Deoxynucleotidyltransferase terminal interacting protein 2 (DNTTIP2), Sus scrofa

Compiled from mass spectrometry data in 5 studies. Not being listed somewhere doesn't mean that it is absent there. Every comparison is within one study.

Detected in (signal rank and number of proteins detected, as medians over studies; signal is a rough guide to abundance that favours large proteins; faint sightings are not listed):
  granulosa cells: rank 1900 of 4300 (1 study)
  pancreas: rank 2300 of 6000 (1 study)
  jejunum: rank 2000 of 3500 (1 study)
  pancreatic ductal organoids: rank 3300 of 8300 (1 study)
  anterior pituitary cells: rank 4100 of 6400 (1 study)